## Liver proteome of pregnant versus non-pregnant Wistar rats in late gestation

Livers were taken from female Wistar rats on day 18 of gestation, in the final days of rat pregnancy, and from non-pregnant females kept in the same facility on the same chow. The maternal liver enlarges markedly in late pregnancy and must meet the nutrient demands of the fetuses. Proteins were quantified by label-free LC-MS/MS after peptide fractionation.

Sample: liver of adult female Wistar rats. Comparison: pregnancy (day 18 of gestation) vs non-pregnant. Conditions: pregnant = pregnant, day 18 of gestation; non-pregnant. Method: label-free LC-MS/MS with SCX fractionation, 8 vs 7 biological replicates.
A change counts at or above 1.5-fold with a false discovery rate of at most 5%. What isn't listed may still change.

Of 3467 proteins compared, 175 were higher and 141 lower in “pregnant” than in “non-pregnant”.

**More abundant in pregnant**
A1bgl1 (Alpha-1-B glycoprotein like 1) [F1LYQ4]: 4.9x, 8/8 agree; Ndrg1 (Protein NDRG1) [Q6JE36]: 3.6x, 6/7 agree; Anp32e (Acidic leucine-rich nuclear phosphoprotein 32 family member E) [Q5XIE0]: 3.6x, 8/8 agree; Tp53i11 (Tumor protein p53-inducible protein 11) [B3DMA0]: 3.5x, 7/7 agree; Abhd5 (1-acylglycerol-3-phosphate O-acyltransferase ABHD5) [Q6QA69]: 3.3x, 8/8 agree; Stmn1 (Stathmin) [P13668]: 3.1x, 2/2 agree; Agpat3 (1-acylglycerol-3-phosphate O-acyltransferase 3) [G3V648]: 3x, 8/8 agree; Ube2o (Ubiquitin-conjugating enzyme E2O) [F1M403]: 2.9x, 8/8 agree; Prlr (Prolactin receptor) [P05710]: 2.9x, 8/8 agree; Abcg2 (Broad substrate specificity ATP-binding cassette transporter ABCG2) [Q80W57]: 2.7x, 8/8 agree; Hsd11b1 (11-beta-hydroxysteroid dehydrogenase 1) [P16232]: 2.7x, 8/8 agree; Inf2 (Inverted formin-2) [E9PT22]: 2.7x, 8/8 agree; Tdo2 (Tryptophan 2,3-dioxygenase) [P21643]: 2.7x, 8/8 agree; Plin2 (Perilipin) [F6QBA3]: 2.6x, 8/8 agree; Ghr (Growth hormone receptor) [P16310]: 2.5x, 8/8 agree; Gbp6 (Guanylate binding protein family member 6) [F1LW83]: 2.5x, 8/8 agree; LOC100363239 [B5DEL7]: 2.4x, 8/8 agree; C6 (Complement component C6) [Q811M5]: 2.4x, 8/8 agree; Sgk2 (Serine/threonine-protein kinase Sgk2) [Q8R4U9]: 2.4x, 8/8 agree; Bche (Carboxylic ester hydrolase) [Q9JKC1]: 2.4x, 8/8 agree; S100a8 (Protein S100-A8) [P50115]: 2.4x, 8/8 agree.
S100a9 (Protein S100-A9) [P50116]: 2.3x, 8/8 agree; Rbp1 (Retinol-binding protein 1) [P02696]: 2.3x, 8/8 agree; Itih4 (Inter-alpha-trypsin inhibitor heavy chain 4) [Q5EBC0]: 2.3x, 8/8 agree; Cars1 (Cysteine--tRNA ligase, cytoplasmic) [G3V9K0]: 2.3x, 8/8 agree; Bckdk (Branched-chain alpha-ketoacid dehydrogenase kinase) [Q00972]: 2.2x, 8/8 agree; Ldhb (L-lactate dehydrogenase B chain) [P42123]: 2.2x, 8/8 agree; Fads1 (Acyl-CoA (8-3)-desaturase) [Q920R3]: 2.2x, 8/8 agree; C1galt1 (Glycoprotein-N-acetylgalactosamine 3-beta-galactosyltransferase 1) [Q9JJ05]: 2.2x, 8/8 agree; Fen1 (Flap endonuclease 1) [Q5XIP6]: 2.2x, 7/7 agree; Ca8 (Carbonic anhydrase-related protein) [Q5PPN4]: 2.1x, 7/7 agree; Ostc (Oligosaccharyltransferase complex subunit OSTC) [B0K025]: 2.1x, 7/7 agree; Txndc5 (Thioredoxin domain-containing protein 5) [D3ZZC1]: 2.1x, 8/8 agree; Fads2 (Acyl-CoA 6-desaturase) [Q9Z122]: 2.1x, 8/8 agree; Tat (Tyrosine aminotransferase) [P04694]: 2.1x, 8/8 agree; Ifgga2l1 (Interferon-gamma-inducible GTPase Ifgga3 protein) [Q5FVQ6]: 2.1x, 7/7 agree; Nucb2 (Nucleobindin-2) [Q9JI85]: 2.1x, 8/8 agree; Fabp7 (Fatty acid-binding protein, brain) [P55051]: 2x, 8/8 agree; Ifih1 (Interferon-induced helicase C domain-containing protein 1) [G3V6W5]: 2x, 8/8 agree; A1m (Alpha-1-macroglobulin) [Q63041]: 2x, 8/8 agree; Sdf4 (45 kDa calcium-binding protein) [Q91ZS3]: 2x, 6/6 agree; Dpt (Dermatopontin) [B2RZ77]: 2x, 8/8 agree.
Ggcx (Vitamin K-dependent gamma-carboxylase) [O88496]: 2x, 8/8 agree; Sec23b (Protein transport protein SEC23) [D3ZCT7]: 2x, 8/8 agree; Erlec1 (Endoplasmic reticulum lectin) [D3ZF97]: 1.9x, 8/8 agree; Fgg (Fibrinogen gamma chain) [P02680]: 1.9x, 8/8 agree; Golgb1 (Golgin B1) [G3V6A8]: 1.9x, 8/8 agree; C4bpb (C4b-binding protein beta chain) [Q63515]: 1.9x, 5/5 agree; Tymp (Thymidine phosphorylase) [Q5FVR2]: 1.9x, 8/8 agree; Ifit3 (Interferon-induced protein with tetratricopeptide repeats 3) [Q6AYE7]: 1.9x, 5/5 agree; Trim5 (Tripartite motif-containing 5) [Q6AYT1]: 1.9x, 5/5 agree; Isg15 (Ubiquitin-like protein ISG15) [D4A3X3]: 1.9x, 5/5 agree; Ppib (Peptidyl-prolyl cis-trans isomerase B) [P24368]: 1.9x, 8/8 agree; Fndc3b (Fibronectin type III domain containing 3B) [D4A0W7]: 1.9x, 8/8 agree; P81828 (Urinary protein 2): 1.9x, 8/8 agree; Gpcpd1 (Glycerophosphocholine phosphodiesterase GPCPD1) [Q80VJ4]: 1.9x, 5/5 agree; Srm (Spermidine synthase) [Q99MI5]: 1.9x, 8/8 agree; Tmem205 (Transmembrane protein 205) [D3ZJZ0]: 1.8x, 7/7 agree; Ece1 (Endothelin-converting enzyme 1) [P42893]: 1.8x, 8/8 agree; Serpind1 (Heparin cofactor 2) [Q64268]: 1.8x, 8/8 agree; Hmox1 (Heme oxygenase 1) [P06762]: 1.8x, 8/8 agree; Rrbp1 (Ribosome-binding protein 1) [F1M853]: 1.8x, 8/8 agree; Pebp1 (Phosphatidylethanolamine-binding protein 1) [P31044]: 1.8x, 8/8 agree.
Cd36 (Platelet glycoprotein 4) [Q07969]: 1.8x, 8/8 agree; Txndc12 (Thioredoxin domain-containing protein 12) [Q498E0]: 1.8x, 8/8 agree; C4bpa (C4b-binding protein alpha chain) [Q63514]: 1.8x, 8/8 agree; Fga (Fibrinogen alpha chain) [P06399]: 1.8x, 8/8 agree; Acacb (acetyl-CoA carboxylase) [A0A0G2K1F2]: 1.8x, 8/8 agree; Fndc3a (Fibronectin type III domain containing 3a) [D3ZEA0]: 1.8x, 8/8 agree; Tmem263 (RGD1563325 protein) [B2RZ08]: 1.8x, 8/8 agree; Rplp1 (Large ribosomal subunit protein P1) [P19944]: 1.8x, 8/8 agree; Ccs (Copper chaperone for superoxide dismutase) [Q9JK72]: 1.8x, 8/8 agree; Serpina1 (Alpha-1-antiproteinase) [P17475]: 1.8x, 8/8 agree; Stt3a (Dolichyl-diphosphooligosaccharide--protein glycosyltransferase subunit STT3A) [B4F7C9]: 1.8x, 8/8 agree; Fgb (Fibrinogen beta chain) [P14480]: 1.8x, 8/8 agree; Gale (UDP-glucose 4-epimerase) [P18645]: 1.8x, 8/8 agree; Sdf2 (Stromal cell derived factor 2) [D4A4H5]: 1.8x, 7/7 agree; Sec61b [B2RZD1]: 1.8x, 8/8 agree; Mrpl46 (Large ribosomal subunit protein mL46) [Q5RK00]: 1.8x, 5/5 agree; Ighm (Immunoglobulin heavy constant epsilon) [F1LPW0]: 1.8x, 5/6 agree; A0A0G2K1T8: 1.8x, 8/8 agree; Itih2 (Inter-alpha-trypsin inhibitor heavy chain 2) [D3ZFH5]: 1.7x, 8/8 agree; Ptma (Prothymosin alpha) [P06302]: 1.7x, 7/8 agree; Pi4k2a (Phosphatidylinositol 4-kinase type 2-alpha) [Q99M64]: 1.7x, 8/8 agree.
Hgfac (Hepatocyte growth factor activator serine protease) [Q5EBA7]: 1.7x, 6/6 agree; Ssr4 (Translocon-associated protein subunit delta) [Q07984]: 1.7x, 8/8 agree; Gramd4 (GRAM domain containing 4) [F1LYJ8]: 1.7x, 8/8 agree; Tefm (Transcription elongation factor, mitochondrial) [Q4KM51]: 1.7x, 4/4 agree; Apoa1 (Apolipoprotein A-I) [P04639]: 1.7x, 8/8 agree; Srpra (Signal recognition particle receptor subunit alpha) [Q3KRC3]: 1.7x, 8/8 agree; Mrps34 (SplA/ryanodine receptor domain and SOCS box containing 3) [D4ABM5]: 1.7x, 8/8 agree; Pign (GPI ethanolamine phosphate transferase 1) [E9PTA5]: 1.7x, 7/8 agree; Kng1l1 (T-kininogen 2) [P08932]: 1.7x, 8/8 agree; Amy1a (Alpha-amylase) [E9PSQ1]: 1.7x, 4/4 agree; Tmed7 (Transmembrane emp24 domain-containing protein 7) [D3ZTX0]: 1.7x, 8/8 agree; Anpep (Aminopeptidase N) [P15684]: 1.7x, 8/8 agree; Lman1 (Lectin, mannose-binding, 1) [A0A0G2JXC1]: 1.7x, 8/8 agree; Mcfd2 (Multiple coagulation factor deficiency protein 2 homolog) [Q8K5B3]: 1.7x, 8/8 agree; Ldha (L-lactate dehydrogenase A chain) [P04642]: 1.7x, 8/8 agree; Pla2g12b (Group XIIB secretory phospholipase A2-like protein) [M0RCI5]: 1.7x, 8/8 agree; Galnt2 (Polypeptide N-acetylgalactosaminyltransferase) [A0A0G2JU25]: 1.7x, 6/6 agree; Sec11a (Signal peptidase complex catalytic subunit SEC11A) [P42667]: 1.7x, 8/8 agree; Minpp1 (Multiple inositol polyphosphate phosphatase 1) [O35217]: 1.7x, 8/8 agree; Pde4dip (Myomegalin) [Q9WUJ3]: 1.7x, 7/7 agree; Nostrin (Nostrin) [Q5I0D6]: 1.7x, 3/3 agree.
Aldh1b1 (Aldehyde dehydrogenase X, mitochondrial) [Q66HF8]: 1.7x, 8/8 agree; Cog2 (Conserved oligomeric Golgi complex subunit 2) [D3ZT01]: 1.7x, 8/8 agree; Acsl3 (Fatty acid CoA ligase Acsl3) [Q63151]: 1.7x, 8/8 agree; Mrps9 [B0BN68]: 1.7x, 8/8 agree; Thrsp (Thyroid hormone-inducible hepatic protein) [P04143]: 1.7x, 7/7 agree; F10 (Coagulation factor X) [Q63207]: 1.7x, 8/8 agree; F2 (Prothrombin) [P18292]: 1.6x, 8/8 agree; Fkbp11 (Peptidyl-prolyl cis-trans isomerase) [G3V7V5]: 1.6x, 7/8 agree; Afm (Afamin) [P36953]: 1.6x, 8/8 agree; Fabp5 (Fatty acid-binding protein 5) [P55053]: 1.6x, 8/8 agree; Serpina4 (Serpin family A member 4) [Q5M8C3]: 1.6x, 8/8 agree; Sec61a1 (Protein transport protein Sec61 subunit alpha isoform 1) [P61621]: 1.6x, 7/8 agree; Golim4 (Golgi integral membrane protein 4) [Q5BJK8]: 1.6x, 7/7 agree; Abcg3l2 (ATP-binding cassette, subfamily G (WHITE), member 3-like 3) [A0A0G2JTZ9]: 1.6x, 7/7 agree; Pxmp4 (Peroxisomal membrane protein 4) [P59382]: 1.6x, 6/6 agree; P4hb (Protein disulfide-isomerase) [P04785]: 1.6x, 8/8 agree; Sil1 (Nucleotide exchange factor SIL1) [Q6P6S4]: 1.6x, 7/8 agree; Prkar1a (cAMP-dependent protein kinase type I-alpha regulatory subunit) [P09456]: 1.6x, 8/8 agree; Sec22b (Vesicle-trafficking protein SEC22b) [Q4KM74]: 1.6x, 8/8 agree; Calu (Calumenin) [O35783]: 1.6x, 8/8 agree; Tpt1 (Translationally-controlled tumor protein) [P63029]: 1.6x, 8/8 agree.
Ubap2 (Ubiquitin-associated protein 2) [A0A0G2JYD1]: 1.6x, 8/8 agree; Tfrc (Transferrin receptor protein 1) [Q99376]: 1.6x, 7/8 agree; A1i3 (Alpha-1-inhibitor 3) [P14046]: 1.6x, 8/8 agree; Dnajc3 (DnaJ homolog subfamily C member 3) [Q9R0T3]: 1.6x, 8/8 agree; Stx18 (Syntaxin-18) [Q68FW4]: 1.6x, 8/8 agree; Ckap4 (Cytoskeleton-associated protein 4) [D3ZH41]: 1.6x, 8/8 agree; Cp (Ceruloplasmin) [P13635]: 1.6x, 8/8 agree; Rbp4 (Retinol-binding protein 4) [P04916]: 1.6x, 8/8 agree; Crat (Carnitine O-acetyltransferase) [Q704S8]: 1.6x, 8/8 agree; Pcna (Proliferating cell nuclear antigen) [P04961]: 1.6x, 8/8 agree; Hspa13 (Heat shock 70 kDa protein 13) [O35162]: 1.6x, 8/8 agree; Sel1l (Protein sel-1 homolog 1) [Q80Z70]: 1.6x, 8/8 agree; Evi5 (Ecotropic viral integration site 5) [D3ZJN9]: 1.6x, 5/5 agree; Cog7 (Conserved oligomeric Golgi complex subunit 7) [Q3T1G7]: 1.6x, 8/8 agree; Sdf2l1 (Stromal cell-derived factor 2-like 1) [D4A9Y0]: 1.6x, 8/8 agree; Hm13 (MCTS family member 2) [D3ZP98]: 1.6x, 8/8 agree; Gmppb [D4A746]: 1.6x, 8/8 agree; Rpl9 (Large ribosomal subunit protein uL6) [P17077]: 1.6x, 8/8 agree; Plch1 (Phosphoinositide phospholipase C) [A0A096MJ91]: 1.6x, 4/4 agree; Sparc (SPARC) [P16975]: 1.6x, 6/6 agree; Fam98a (Protein FAM98A) [Q5FWT1]: 1.6x, 8/8 agree.
Cyb5r3 (NADH-cytochrome b5 reductase 3) [P20070]: 1.6x, 8/8 agree; Ssr3 (Translocon-associated protein subunit gamma) [Q08013]: 1.6x, 6/6 agree; Serpina3l (Serpin family A member 3N) [A0A0G2JYK0]: 1.5x, 8/8 agree; Prrc1 (Protein PRRC1) [Q3T1I4]: 1.5x, 8/8 agree; Aox3 (Aldehyde oxidase 3) [Q5QE80]: 1.5x, 8/8 agree; Rps14 (Small ribosomal subunit protein uS11) [P13471]: 1.5x, 8/8 agree; Rab3gap2 (Rab3 GTPase-activating protein non-catalytic subunit) [Q5U1Z0]: 1.5x, 7/8 agree; Ssr1 (Translocon-associated protein subunit alpha) [Q7TPJ0]: 1.5x, 8/8 agree; H1-5 (Histone H1.5) [D3ZBN0]: 1.5x, 7/8 agree; Parp9 (Parp9 protein) [A1A5Q1]: 1.5x, 8/8 agree; Mug1 (Murinoglobulin-1) [Q03626]: 1.5x, 8/8 agree; Bet1 (BET1 homolog) [Q62896]: 1.5x, 5/6 agree; Map1 (T-kininogen 1) [P01048]: 1.5x, 8/8 agree; Hspa5 (Endoplasmic reticulum chaperone BiP) [P06761]: 1.5x, 8/8 agree; Pgd (6-phosphogluconate dehydrogenase, decarboxylating) [P85968]: 1.5x, 8/8 agree; Bltp3b (Bridge-like lipid transfer protein family member 3B) [M0R8V0]: 1.5x, 7/7 agree; Ccdc134 (Coiled-coil domain-containing protein 134) [Q5M862]: 1.5x, 7/8 agree; Hyou1 (Hypoxia up-regulated protein 1) [Q63617]: 1.5x, 8/8 agree; Serpina6 (Corticosteroid-binding globulin) [P31211]: 1.5x, 8/8 agree; Uggt1 (UDP-glucose:glycoprotein glucosyltransferase 1) [Q9JLA3]: 1.5x, 8/8 agree; Nxpe4 (NXPE family member 4) [Q5XI89]: 1.5x, 8/8 agree.
Urad (2-oxo-4-hydroxy-4-carboxy-5-ureidoimidazoline decarboxylase) [M0RCU5]: 1.5x, 8/8 agree; Tm9sf2 (Transmembrane 9 superfamily member 2) [Q66HG5]: 1.5x, 8/8 agree.

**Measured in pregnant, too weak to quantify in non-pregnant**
A2m (Alpha-2-macroglobulin) [P06238]: 8/8 replicates; Dut (Deoxyuridine 5'-triphosphate nucleotidohydrolase) [P70583]: 7/8 replicates; Fgl1 (Fibrinogen-like protein 1) [Q5M8C6]: 7/8 replicates; Pnpla3 (Acylglycerol transacylase) [D3Z9J9]: 8/8 replicates; Ccn3 (CCN family member 3) [Q9QZQ5]: 8/8 replicates.

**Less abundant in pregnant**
Ugt2a3 (UDP glucuronosyltransferase family 2 member A3) [A0A0G2JW02]: 4.9x, 8/8 agree; Acsm2 (medium-chain acyl-CoA ligase) [A0A0G2JSN9]: 4.2x, 8/8 agree; Ghitm (Growth hormone-inducible transmembrane protein) [Q5XIA8]: 4.1x, 2/2 agree; P01835 (Ig kappa chain C region, B allele): 4x, 8/8 agree; Eps8l2 (Epidermal growth factor receptor kinase substrate 8-like protein 2) [F7DLY1]: 3.9x, 8/8 agree; Gpt (Alanine aminotransferase 1) [P25409]: 3.8x, 8/8 agree; Igh-1a (Ig gamma-2B chain C region) [P20761]: 2.9x, 8/8 agree; Akr1c12 (Aldo-keto reductase family 1, member C12) [Q5I0M4]: 2.9x, 4/4 agree; Pon1 (Serum paraoxonase/arylesterase 1) [P55159]: 2.7x, 8/8 agree; Acmsd (2-amino-3-carboxymuconate-6-semialdehyde decarboxylase) [Q8R5M5]: 2.5x, 4/4 agree; Enpep (Glutamyl aminopeptidase) [P50123]: 2.5x, 8/8 agree; Cyp8b1 (Cytochrome P450 family 8 subfamily B member 1) [G3V8J2]: 2.5x, 8/8 agree; Csad (Cysteine sulfinic acid decarboxylase) [Q64611]: 2.5x, 8/8 agree; Pcdh1 (Protocadherin 1) [A0A0G2K6T9]: 2.4x, 4/4 agree; Dsg2 (Desmoglein 2) [F1LYX9]: 2.4x, 8/8 agree; Cyp1a2 (Cytochrome P450 1A2) [P04799]: 2.4x, 8/8 agree; Aspg (60 kDa lysophospholipase) [O88202]: 2.4x, 8/8 agree; Akr7a3 (Aldo-keto reductase family 7 member A3) [P38918]: 2.4x, 8/8 agree; Orm1 (Alpha-1-acid glycoprotein) [P02764]: 2.3x, 8/8 agree; Ecm1 (Extracellular matrix protein 1) [Q62894]: 2.3x, 7/7 agree; Cyp2t1 (unspecific monooxygenase) [E9PSZ7]: 2.3x, 8/8 agree.
Cyp2c23 (Cytochrome P450 2C23) [P24470]: 2.2x, 8/8 agree; Cyp3a1/Cyp3a2 (Cytochrome P450 3A1) [P04800]: 2.2x, 4/4 agree; Akap5 (A-kinase anchor protein 5) [P24587]: 2.2x, 7/7 agree; Abcb1a (P-type phospholipid transporter) [Q9JK64]: 2.2x, 6/6 agree; Ftl1 (Ferritin light chain 1) [P02793]: 2.2x, 8/8 agree; Cyp2d4 (Cytochrome P450 2D4) [Q64680]: 2.1x, 3/3 agree; Adh1c (Alcohol dehydrogenase 1) [A0A0G2JW98]: 2.1x, 3/3 agree; Fmo5 (Flavin-containing monooxygenase 5) [Q8K4C0]: 2.1x, 8/8 agree; Adh6 (Alcohol dehydrogenase 6) [Q5XI95]: 2.1x, 3/3 agree; Ggh (Gamma-glutamyl hydrolase) [Q62867]: 2.1x, 2/2 agree; Cyp2e1 (Cytochrome P450 2E1) [P05182]: 2.1x, 8/8 agree; Prodh (Proline dehydrogenase) [F1MAR6]: 2.1x, 8/8 agree; Fmo1 (Flavin-containing monooxygenase 1) [P36365]: 2.1x, 7/8 agree; Ethe1 [B0BNJ4]: 2x, 8/8 agree; Bdh2 (Dehydrogenase/reductase SDR family member 6) [D4A1J4]: 2x, 8/8 agree; Dhtkd1 (2-oxoadipate dehydrogenase complex component E1) [Q4KLP0]: 2x, 8/8 agree; Gpx3 (Glutathione peroxidase 3) [P23764]: 2x, 8/8 agree; Ndrg2 (Protein NDRG2) [Q8VBU2]: 1.9x, 8/8 agree; Iyd (Iodotyrosine deiodinase 1) [Q5BK17]: 1.9x, 8/8 agree; Ces1f (Liver carboxylesterase 1F) [Q64573]: 1.9x, 8/8 agree; Ugdh (UDP-glucose 6-dehydrogenase) [O70199]: 1.9x, 8/8 agree.
Acot13 (Acyl-CoA thioesterase 13) [D3ZA93]: 1.9x, 8/8 agree; Cyp2d3 (Cytochrome P450 2D3) [P12938]: 1.9x, 8/8 agree; Abca6 (ATP binding cassette subfamily A member 6) [M0R890]: 1.9x, 8/8 agree; Cyp3a9 (Cytochrome P450 3A9) [P51538]: 1.9x, 8/8 agree; Dsp (Desmoplakin) [F1LMV6]: 1.8x, 8/8 agree; Qki (KH domain-containing RNA-binding protein QKI) [Q91XU1]: 1.8x, 7/7 agree; Pdk2 ([Pyruvate dehydrogenase (acetyl-transferring)] kinase isozyme 2, mitochondrial) [Q64536]: 1.8x, 8/8 agree; Gclm (Glutamate--cysteine ligase regulatory subunit) [P48508]: 1.8x, 8/8 agree; Cyp27a1 (Sterol 26-hydroxylase, mitochondrial) [P17178]: 1.8x, 8/8 agree; Ociad2 (OCIA domain containing 2) [D4A4Q4]: 1.8x, 8/8 agree; Tfr2 (Transferrin receptor protein 2) [B2GUY2]: 1.8x, 8/8 agree; Gsta6 (Glutathione S-transferase A6) [Q6AXY0]: 1.8x, 8/8 agree; Nags (N-acetylglutamate synthase) [D4A904]: 1.8x, 8/8 agree; Akr1d1 (Aldo-keto reductase family 1, member D1) [A0A0G2KAV5]: 1.8x, 8/8 agree; Ugt1a1 (UDP-glucuronosyltransferase 1A1) [Q64550]: 1.8x, 8/8 agree; Kmo (Kynurenine 3-monooxygenase) [O88867]: 1.8x, 8/8 agree; Gsdmd (Gasdermin D) [A0A096MJ11]: 1.8x, 8/8 agree; Gsta1 (Glutathione S-transferase alpha-1) [P00502]: 1.8x, 8/8 agree; Qdpr (Dihydropteridine reductase) [P11348]: 1.8x, 8/8 agree; Rab43 (Ras-related protein Rab-43) [Q53B90]: 1.8x, 8/8 agree; Ugt2b37 (UDP-glucuronosyltransferase) [F1M7N8]: 1.8x, 8/8 agree.
H1-0 (Histone H1.0) [P43278]: 1.8x, 3/3 agree; Akr1c15 (Aldo-keto reductase family 1 member C15) [D3ZF77]: 1.7x, 8/8 agree; Fahd1 (Oxaloacetate tautomerase FAHD1, mitochondrial) [Q6AYQ8]: 1.7x, 8/8 agree; Ttc36 (Tetratricopeptide repeat protein 36) [Q66H45]: 1.7x, 8/8 agree; Hspa1b/Hspa1a (Heat shock 70 kDa protein 1B) [P0DMW1]: 1.7x, 7/7 agree; Acadsb (Short/branched chain specific acyl-CoA dehydrogenase, mitochondrial) [P70584]: 1.7x, 8/8 agree; Hsd17b11 (Estradiol 17-beta-dehydrogenase 11) [Q6AYS8]: 1.7x, 8/8 agree; Slc27a5 (Long-chain fatty acid transport protein 5) [Q9ES38]: 1.7x, 8/8 agree; Aldh2 (Aldehyde dehydrogenase, mitochondrial) [P11884]: 1.7x, 8/8 agree; Ces1c (Carboxylic ester hydrolase) [D3ZGK7]: 1.7x, 8/8 agree; Sfxn5 (Sideroflexin-5) [Q8CFD0]: 1.7x, 3/3 agree; Hykk (Hydroxylysine kinase) [D3ZUX1]: 1.7x, 8/8 agree; Abca8a (ATP-binding cassette, subfamily A (ABC1), member 8a) [D3ZXD2]: 1.7x, 8/8 agree; Aox1 (aldehyde oxidase) [F1LRQ1]: 1.7x, 8/8 agree; Adssl1 (Adenylosuccinate synthetase isozyme 1) [M0R629]: 1.7x, 8/8 agree; Pck1 (Phosphoenolpyruvate carboxykinase, cytosolic [GTP]) [P07379]: 1.7x, 8/8 agree; Cyp4a10 (Cytochrome P450 4A10) [P08516]: 1.7x, 7/7 agree; Gls2 (Glutaminase liver isoform, mitochondrial) [P28492]: 1.7x, 8/8 agree; Nnmt [D4A605]: 1.7x, 8/8 agree; Btd (Biotinidase) [Q5FVF9]: 1.7x, 7/7 agree; Gstm1 (Glutathione S-transferase Mu 1) [P04905]: 1.6x, 8/8 agree.
Steap4 (Metalloreductase STEAP4) [Q4V8K1]: 1.6x, 8/8 agree; Gstp1 (Glutathione S-transferase P) [P04906]: 1.6x, 8/8 agree; Slc22a1 (Solute carrier family 22 member 1) [Q63089]: 1.6x, 5/6 agree; Enpp1 (Ectonucleotide pyrophosphatase/phosphodiesterase family member 1) [Q924C3]: 1.6x, 8/8 agree; Gstm7 (Glutathione S-transferase) [A0A0G2K4U2]: 1.6x, 8/8 agree; Cd81 (CD81 antigen) [Q62745]: 1.6x, 8/8 agree; Cyp2c6v1 [M0RB90]: 1.6x, 8/8 agree; Ces1d (Carboxylesterase 1D) [P16303]: 1.6x, 8/8 agree; Abcc2 (ATP-binding cassette sub-family C member 2) [Q63120]: 1.6x, 8/8 agree; Micos10 (MICOS complex subunit Mic10) [B2RYW8]: 1.6x, 7/7 agree; Dsc2 (Desmocollin 2) [D3ZJR7]: 1.6x, 7/7 agree; Glyatl1 (Glycine N-acyltransferase-like protein) [B1H250]: 1.6x, 8/8 agree; Htatip2 (Protein HTATIP2) [A0A0G2QC15]: 1.6x, 8/8 agree; Cfhr2 (Complement factor H-related 2) [F1LWS4]: 1.6x, 6/6 agree; Cyp2a1 (Cytochrome P450 2A1) [P11711]: 1.6x, 8/8 agree; Cox19 (Cytochrome c oxidase assembly protein COX19) [D3ZIS5]: 1.6x, 7/7 agree; Faah (Fatty-acid amide hydrolase 1) [P97612]: 1.6x, 8/8 agree; Itpr2 (Inositol 1,4,5-trisphosphate-gated calcium channel ITPR2) [P29995]: 1.6x, 7/8 agree; Gys2 (Glycogen [starch] synthase, liver) [P17625]: 1.6x, 8/8 agree; Cpn2 (Carboxypeptidase N subunit 2) [F1LQT4]: 1.6x, 3/3 agree; Dcxr (L-xylulose reductase) [Q920P0]: 1.6x, 8/8 agree.
Cisd3 (CDGSH iron sulfur domain 3) [A0A0G2JW34]: 1.6x, 8/8 agree; Capn1 (Calpain-1 catalytic subunit) [P97571]: 1.6x, 8/8 agree; Chchd4 (Mitochondrial intermembrane space import and assembly protein 40) [Q5BJN5]: 1.6x, 8/8 agree; Ptprd [M0RB22]: 1.6x, 6/6 agree; Gzma (Granzyme A) [G3V7E3]: 1.6x, 4/5 agree; Mcpt10 (Granzyme-like protein 2) [Q06606]: 1.6x, 7/7 agree; Txnrd2 (Thioredoxin reductase 2, mitochondrial) [Q9Z0J5]: 1.6x, 8/8 agree; Fh (Fumarate hydratase, mitochondrial) [P14408]: 1.6x, 8/8 agree; Echdc2 (Enoyl CoA hydratase domain containing 2) [D3ZIL6]: 1.6x, 8/8 agree; Ddah1 (N(G),N(G)-dimethylarginine dimethylaminohydrolase 1) [O08557]: 1.5x, 8/8 agree; Nucb1 (Nucleobindin-1) [Q63083]: 1.5x, 8/8 agree; Atp5f1e (ATP synthase F(1) complex subunit epsilon, mitochondrial) [P29418]: 1.5x, 3/3 agree; Mecp2 (Methyl-CpG-binding protein 2) [Q00566]: 1.5x, 8/8 agree; Gchfr (GTP cyclohydrolase 1 feedback regulatory protein) [P70552]: 1.5x, 8/8 agree; Atp11c (Phospholipid-transporting ATPase) [D3ZFC5]: 1.5x, 8/8 agree; Tfam (Transcription factor A, mitochondrial) [Q91ZW1]: 1.5x, 8/8 agree; Fahd2a (Oxaloacetate tautomerase Fahd2a, mitochondrial) [B2RYW9]: 1.5x, 8/8 agree; Ugt1a5 (UDP-glucuronosyltransferase 1A5) [Q64638]: 1.5x, 8/8 agree; Eci1 (Enoyl-CoA delta isomerase 1, mitochondrial) [P23965]: 1.5x, 8/8 agree; Hacl1 (2-hydroxyacyl-CoA lyase 1) [Q8CHM7]: 1.5x, 8/8 agree; Ampd2 (AMP deaminase 2) [Q02356]: 1.5x, 8/8 agree.
Echdc3 (Enoyl-CoA hydratase domain-containing protein 3, mitochondrial) [Q3MIE0]: 1.5x, 8/8 agree; Acy3 (N-acyl-aromatic-L-amino acid amidohydrolase (carboxylate-forming)) [Q5M876]: 1.5x, 8/8 agree; Fth1 (Ferritin heavy chain) [P19132]: 1.5x, 8/8 agree; Hsdl2 (Hydroxysteroid dehydrogenase-like protein 2) [Q4V8F9]: 1.5x, 8/8 agree; Cth (Cystathionine gamma-lyase) [A0A0G2K3C5]: 1.5x, 8/8 agree; Pafah1b3 (Platelet-activating factor acetylhydrolase IB subunit alpha1) [O35263]: 1.5x, 7/7 agree; Steap3 (Metalloreductase STEAP3) [Q5RKL5]: 1.5x, 6/6 agree; Glud1 (Glutamate dehydrogenase 1, mitochondrial) [P10860]: 1.5x, 8/8 agree; Pter (N-acetyltaurine hydrolase) [Q63530]: 1.5x, 8/8 agree; Hadh (Hydroxyacyl-coenzyme A dehydrogenase, mitochondrial) [Q9WVK7]: 1.5x, 8/8 agree; Kng1 (Kininogen-1) [P08934]: 1.5x, 8/8 agree; Oplah (5-oxoprolinase) [P97608]: 1.5x, 8/8 agree; Pbld (Phenazine biosynthesis-like domain-containing protein) [Q68G31]: 1.5x, 8/8 agree; Abcb11 (Bile salt export pump) [O70127]: 1.5x, 8/8 agree.

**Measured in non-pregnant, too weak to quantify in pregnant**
D4AE35 (Sulfotransferase): 6/7 replicates.

Among proteins higher in pregnancy are the prolactin and growth hormone receptors, consistent with the lactogenic and somatotropic hormone environment of late gestation. Tryptophan 2,3-dioxygenase and lipid droplet proteins such as perilipin-2 and ABHD5 are also higher. Several cytochrome P450s are lower (CYP1A2, CYP2C23, CYP3A1, CYP2D4), as are alanine aminotransferase and flavin monooxygenase 5, pointing to reduced drug-metabolizing capacity; the pregnant rats were also somewhat older than the controls, and plasma proteins such as immunoglobulins partly reflect blood retained in the tissue.